Title: Dmel\CG10337, Ascorbate ferrireductase (transmembrane), Drosophila melanogaster [Q9VIU0]

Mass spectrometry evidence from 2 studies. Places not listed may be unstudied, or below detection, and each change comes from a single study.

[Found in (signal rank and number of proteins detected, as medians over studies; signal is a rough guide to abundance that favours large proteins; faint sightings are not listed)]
  larva — rank 3200 of 5000 (1 study)

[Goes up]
  Lsp2 knockdown vs control, in Drosophila melanogaster prepupae: 2-fold (n=6)

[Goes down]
  P. entomophila infection (16 h) vs uninfected, in dissected guts of adult male Drosophila melanogaster: 1.9-fold (n=5)
  P. entomophila infection (16 h) vs uninfected, in dissected guts of adult female Drosophila melanogaster: 2.5-fold (n=5)